**BP2396, Glutathione-binding protein GsiB in Bordetella pertussis**

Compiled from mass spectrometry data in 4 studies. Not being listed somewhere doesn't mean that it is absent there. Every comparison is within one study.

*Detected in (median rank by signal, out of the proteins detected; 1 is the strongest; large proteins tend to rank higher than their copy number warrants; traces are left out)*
• cultured cells [no. 330 of 1500 (4 studies, 62 to 580)]

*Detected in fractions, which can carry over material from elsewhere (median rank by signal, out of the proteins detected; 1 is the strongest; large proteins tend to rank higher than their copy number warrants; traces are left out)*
• cultured cells, culture medium [no. 120 of 710 (1 study)]

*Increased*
• Bordetella pertussis Tohama I cultured in Steiner-Scholte medium | hfq deletion vs wild type, both in iron-replete medium | 2.3× (n=4)
• Bordetella pertussis Tohama I cultured in Steiner-Scholte medium | iron-depleted vs iron-replete medium, wild type | 2.5× (n=4)